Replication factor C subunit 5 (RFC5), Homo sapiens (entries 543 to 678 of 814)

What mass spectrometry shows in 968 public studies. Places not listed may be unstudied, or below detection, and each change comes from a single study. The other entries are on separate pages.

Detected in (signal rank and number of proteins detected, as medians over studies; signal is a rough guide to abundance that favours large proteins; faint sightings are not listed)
• lung microvascular endothelial cells  rank 3100 of 4600 (1 study)
• pancreas  rank 3700 of 6300 (2 studies, 3300 to 4100)
• liver  rank 3700 of 6100 (3 studies, 3500 to 5100)
• pancreatic islets  rank 4000 of 6900 (1 study)
• thoracic aorta  rank 4000 of 6800 (1 study)
• iPSC-derived retinal pigment epithelium  rank 4200 of 7600 (1 study)
• synovial membrane  rank 4100 of 7000 (1 study)
• left ventricle  rank 4100 of 6700 (2 studies, 3700 to 4400)
• microglia  rank 4200 of 7200 (1 study)
• mesenchymal stem cells  rank 4400 of 7500 (1 study)
• midbrain organoids  rank 4000 of 6300 (1 study)
• blood outgrowth endothelial cells  rank 4800 of 8300 (1 study)
• THP-1 macrophages (Homo sapiens with Vaccinia virus)  rank 4500 of 7200 (1 study)
• placenta barrier model  rank 4500 of 7000 (1 study)
• organotypic epidermis  rank 4400 of 6700 (1 study)
• retinal pigment epithelium  rank 4600 of 7100 (1 study)
• articular chondrocytes  rank 4700 of 7200 (1 study)
• valve interstitial cells  rank 5000 of 7600 (1 study)

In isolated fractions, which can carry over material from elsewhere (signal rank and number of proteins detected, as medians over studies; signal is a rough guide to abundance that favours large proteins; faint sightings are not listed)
• HAP1 cells, nucleus  rank 310 of 2400 (1 study)
• U2OS cells, nucleus  rank 350 of 3100 (1 study)
• K562 cells, NP-40-soluble fraction  rank 490 of 5400 (1 study)
• HEK293 cells, polysome fractions 9-10  rank 370 of 2900 (1 study)
• HEK293F cells, nucleus  rank 490 of 5100 (1 study)
• HEK293 cells, chromatin  rank 470 of 4500 (1 study)
• KOPN-8 cells, cell surface  rank 330 of 2100 (1 study)
• HEK293T cells, SEC61b-positive ER membrane vesicles  rank 330 of 1700 (1 study)
• RT4 cells, amyloid fraction  rank 290 of 1300 (1 study)
• HT-1197 cells, amyloid fraction  rank 310 of 1500 (1 study)
• KBM-7 cells, chromatin  rank 470 of 3200 (1 study)
• HCT116 cells, nucleus  rank 510 of 3500 (3 studies, 440 to 1000)
• BEAS-2B cells, nucleus  rank 520 of 3600 (1 study)
• ARH-77 cells, cell surface  rank 440 of 2500 (1 study)
• BEL-1 cells, cell surface  rank 440 of 2300 (1 study)
• U2OS cells, chromatin  rank 560 of 3600 (2 studies, 360 to 750)
• RS4;11 cells, cell surface  rank 480 of 2600 (1 study)
• foreskin fibroblasts, nucleus  rank 630 of 4500 (1 study)
• HEK293 cells, Sarkosyl-soluble fraction  rank 560 of 3300 (1 study)
• Huh7 cells, nucleus  rank 660 of 4200 (1 study)
• HEK293F cells, cytoplasm  rank 810 of 5700 (1 study)
• REH cells, nucleus  rank 410 of 1400 (1 study)
• SU-DHL-5 cells, chromatin  rank 660 of 3400 (1 study)
• LAPC-4 cells, extracellular vesicles  rank 870 of 5600 (1 study)
• EBV B lymphoblastoid cells, cell surface  rank 620 of 2700 (1 study)
• T128 cells, cell surface  rank 640 of 2800 (1 study)
• REH cells, cell surface  rank 590 of 2300 (1 study)
• BV-173 cells, cell surface  rank 630 of 2500 (1 study)
• rhabdomyosarcoma cells, membranes  rank 860 of 4500 (1 study)
• RPMI 8226 cells, cell surface  rank 770 of 3400 (1 study)
• AMO-1 cells, cell surface  rank 700 of 2600 (1 study)
• L363 cells, cell surface  rank 750 of 3000 (1 study)
• fibroblasts, nucleus (Homo sapiens with Murine respirovirus)  rank 1200 of 6600 (1 study)
• fibroblasts, nucleus  rank 1200 of 6600 (1 study)
• U2OS cells, microtubule-enriched residue  rank 790 of 2800 (1 study)
• HEK293T cells, extracellular vesicles  rank 1000 of 4200 (1 study)
• BLaER1 cells, chromatin  rank 1100 of 4800 (1 study)
• RPE1 cells, chromatin  rank 1100 of 4600 (1 study)
• foreskin fibroblasts, cytoplasm  rank 1300 of 5900 (1 study)
• Huh7 cells, cytoplasm  rank 1300 of 5700 (1 study)
• IMR-90 cells, insoluble fraction  rank 1400 of 7300 (1 study)
• naive pluripotent stem cells, chromatin  rank 1500 of 5600 (1 study)
• iPSC-derived cardiac fibroblast matrix, decellularized extracellular matrix  rank 1500 of 5700 (1 study)

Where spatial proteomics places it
• nucleus  U2OS cells, NCI-H2009 cells, Flp-In 293 cells, MRC-5 cells, HEK293 cells, SGBS preadipocytes, THP-1 cells, HCT116 cells, CFBE41o- cells

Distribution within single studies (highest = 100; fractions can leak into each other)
• embryoid bodies 100, induced pluripotent stem cells 83, foreskin fibroblasts 51
• RKO cells 100, induced pluripotent stem cells 88, HT-29 cells 57
• embryonic stem cells 100, embryoid bodies 100, foreskin fibroblasts 57
• KOPN-8 cells cell surface 100, BEL-1 cells cell surface 62, RS4;11 cells cell surface 62, REH cells cell surface 48, down to BV-173 cells cell surface 32
• HL-60 cells 100, NB4 cells 72, ML-2 cells 65, KG-1a cells 59, down to ME-1 cells 34
• SK-MEL-1 cells 100, SH-4 cells 74, RPMI-7951 cells 68, A375 cells 59, down to G-361 cells 40
• KYSE-270 cells 100, COR-L24 cells 93, SU.86.86 cells 65, TT cells 35
• embryonic stem cells 100, 2102Ep cells 82
• PNT2 cells membranes 100, SK-BR-3 cells membranes 40, Caco-2 cells membranes 30
• induced pluripotent stem cells 100, HUVEC 19, iPSC-derived endothelial cells 17
• Jurkat cells 100, HEK293T cells 65, CAL-33 cells 47, SK-N-AS cells 40
• HCT116 cells 100, HEK293T cells 70, U2OS cells 69, RPE1 cells 47
• HLF cells 100, Hep3B cells 97, PH5CH hepatocytes 95, HLE cells 88, down to SNU-387 cells 39
• Jurkat cells 100, A431 cells 81, NCI-H1975 cells 77, SK-MEL-2 cells 77, down to MCF7 cells 38
• Panc 10.05 cells 100, HPAC cells 45, AsPC-1 cells 36, MIA PaCa-2 cells 32, down to PANC-1 cells 22
• PH5CM-LTb1 cells 100, HLF cells 97, Hep3B cells 94, PH5CH cells 92, down to SNU-387 cells 38
• NCI-H1975 cells culture medium 100, NCI-H1437 cells culture medium 95, NCI-H23 cells culture medium 33
• GIN8 cells 100, GIN31 cells 61, GIN28 cells 56, astrocytes 33
• ES-2 cells 100, IGROV1 cells 88, A2780 cells 84, CaOV3 cells 81, down to OVSAHO cells 48
• fractions of HEK293T cells: SEC61b-positive ER membrane vesicles 100, whole 18, microsomes 16
• fractions of MDA-MB-231 cells: small extracellular vesicles 100, blebbisomes 60, large extracellular vesicles 53, motile vesicles 47

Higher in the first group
• adrenal gland tissue from children | adrenocortical tumour vs normal adrenal tissue | 1.6-fold (n=32)
• primary B cells isolated from human peripheral blood and cultured | EBV infection (4 days) vs uninfected | 1.8-fold (n=3)
• primary B cells isolated from human peripheral blood and cultured | EBV infection (7 days) vs uninfected | 1.8-fold (n=3)
• primary B cells isolated from human peripheral blood and cultured | EBV infection (14 days) vs uninfected | 1.5-fold (n=3)
• primary B cells isolated from human peripheral blood and cultured | EBV infection (28 days) vs uninfected | 1.4-fold (n=3)
• human BT-549 breast cancer cells vs human MCF-10A breast epithelial cells | BT-549 triple-negative breast cancer cells vs non-tumorigenic MCF-10A cells | 2-fold (n=9)
• human C3A hepatocellular carcinoma cells | 3D culture vs 2D culture | 2-fold (n=3)
• colon tissue from colorectal cancer patients | colorectal cancer tumor vs adjacent normal tissue | 1.8-fold (n=45)
• laser-microdissected epithelial cells from human fallopian tube lesions and high-grade serous carcinoma | invasive carcinoma vs FOXJ1-negative epithelium | 1.6-fold (n=6)
• crude chromatin fraction of human HEK293 cells | heat shock vs control | 1.9-fold (n=3)
• crude chromatin fraction of human HEK293 cells | heat shock followed by recovery vs control | 1.8-fold (n=3)
• human HEK293T cells | MG132 vs DMSO in cysteine-free medium | 1.8-fold (n=4)
• human HEK293T cells | MLN4924 vs DMSO in cysteine-free medium | 1.6-fold (n=4)
• human HFF-1 foreskin fibroblasts | HCMV infection (72 h) vs mock, in wild-type cells | 1.9-fold (n=4)
• human HFF-1 foreskin fibroblasts | HCMV infection (48 h) vs mock, in ZAP knockout cells | 1.5-fold (n=4)
• human HFF-1 foreskin fibroblasts | HCMV infection (72 h) vs mock, in ZAP knockout cells | 1.7-fold (n=4)
• human induced pluripotent stem cells 201B7 vs human dermal fibroblasts HDF1388 in culture | iPSC 201B7 vs parental dermal fibroblasts | 7.7-fold (n=3)
• human K562 chronic myeloid leukemia cells and their imatinib-resistant derivative ImR | imatinib-resistant ImR vs parental K562, both drug-free | 1.8-fold (n=4)
• human KGN granulosa tumor cells | PUM2 siRNA vs non-targeting siRNA | 2-fold (n=3)
• liver tissue from patients with hepatocellular carcinoma | hepatocellular carcinoma tumor vs adjacent non-tumor tissue | 5.3-fold (n=124)
• liver tissue of hepatocellular carcinoma patients | hepatocellular carcinoma tumor vs matched adjacent non-tumor tissue | 6.4-fold (n=8)
• formalin-fixed paraffin-embedded liver tissue from patients with hepatocellular carcinoma | lymphocyte-rich hepatocellular carcinoma vs adjacent normal tissue | 3-fold (n=13)
• lung tissue of non-small cell lung cancer patients | lung tumor vs normal tumor-adjacent tissue | 1.7-fold (n=25)
• early-stage non-small cell lung cancer tumours | squamous cell carcinoma vs adenocarcinoma | 1.4-fold (n=32)
• early-stage non-small cell lung cancer tumours | large cell carcinoma vs adenocarcinoma | 1.4-fold (n=22)
• early-stage non-small cell lung cancer tumours | large cell neuroendocrine carcinoma vs adenocarcinoma | 1.6-fold (n=10)
• primary non-small cell lung tumours from patients | squamous cell carcinoma vs adenocarcinoma | 1.6-fold (n=24)
• human MDA-MB-231 breast cancer cells vs human MCF-10A breast epithelial cells | MDA-MB-231 triple-negative breast cancer cells vs non-tumorigenic MCF-10A cells | 2.5-fold (n=9)
• primary human myotubes differentiated in culture from skeletal muscle myoblasts in serum-free medium | IGF1 supplementation vs none, day 9 of differentiation | 1.5-fold (n=4)
• laser-microdissected cells from formalin-fixed prostate tissue of a patient with signet ring cell carcinoma | signet ring carcinoma cells vs non-cancerous epithelial cells | 1.6-fold (n=3)
• human induced pluripotent stem cell-derived retinal pigment epithelium monolayers | 48 h after enzymatic dissociation vs undissociated monolayer | 1.6-fold (n=3)
• human RPE1 cells arrested in G1 with palbociclib | enlarged cells vs contact-inhibited cells, both in palbociclib for 6 days | 1.4-fold (n=3)
• full-thickness skin biopsies from leg wounds of healthy older adults | 2 days after wounding vs 1 day after wounding | 1.5-fold (n=14)
• full-thickness skin biopsies from leg wounds of healthy older adults | 7 days after wounding vs 1 day after wounding | 1.5-fold (n=14)
• PMA-differentiated human THP-1 macrophages | MVA infection (12 h) vs mock-infected (12 h) | 1.6-fold (n=2)
• PMA-differentiated human THP-1 macrophages | MVA infection with cytosine arabinoside (12 h) vs mock-infected (12 h) | 1.6-fold (n=2)
• culture supernatant of human U937 cells | IDN-6556 added to TNF plus Smac mimetic (7 h) | 4.2-fold (n=4)

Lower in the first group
• human 1BR3-hTERT immortalized fibroblasts | 6 Gy irradiation (48 h) vs untreated, in PBRM1 knockout cells | 2.1-fold (n=2)
• human A549 lung adenocarcinoma cells | bleomycin (60 ug/mL, 72 h) vs DMSO control | 1.9-fold (n=5)
• human A549 lung adenocarcinoma cells | dexamethasone (1 µM, 48 h) vs untreated | 1.8-fold (n=4)
• human A549-ACE2 cells | tubercidin vs DMSO, SARS-CoV infected | 1.5-fold (n=4)
• human A549-ACE2 cells | tubercidin vs DMSO, SARS-CoV-2 infected | 1.5-fold (n=4)
• human A673 Ewing sarcoma cells with doxycycline-inducible EWSR1-FLI1 shRNA | doxycycline-induced EWSR1-FLI1 knockdown vs untreated | 1.6-fold (n=3)
• human ASC/TERT1 adipose-derived mesenchymal stem cells carrying a control shRNA vector | osteogenic induction for 14 days vs growth medium (day 0), control shRNA cells | 1.5-fold (n=3)
• human BT474 breast cancer cells | 20 µM E2 vs untreated | 1.7-fold (n=4)
• engineered cardiac microtissues from human embryonic stem cell-derived cardiomyocytes and fibroblasts | hESC-macrophage engraftment vs no macrophages, day 14 | 1.7-fold (n=9)
• human CD4+ T cells infected in vitro with wild-type HIV-1 | tazemetostat vs DMSO, wild-type HIV-1 infection | 1.5-fold (n=6)
• human cerebral organoids derived from stem cells | day 43 vs day 0 of differentiation | 1.3-fold (n=4)
• human cerebral organoids derived from stem cells | day 70 vs day 0 of differentiation | 1.6-fold (n=4)
• human cerebral organoids derived from stem cells | day 120 vs day 0 of differentiation | 1.6-fold (n=4)
• 10-week cortical organoids differentiated from human induced pluripotent stem cells vs human induced pluripotent stem cells (UCLiOO017-A-1 line) | cortical organoids (IDMA medium) vs undifferentiated iPSCs | 5.1-fold (n=3)
• 10-week cortical organoids differentiated from human induced pluripotent stem cells vs human induced pluripotent stem cells (UCLiOO017-A-1 line) | cortical organoids (BrainPhys medium) vs undifferentiated iPSCs | 14-fold (n=3)
• cultured human cells | STM METTL3 inhibitor vs DMSO | 1.6-fold (n=4)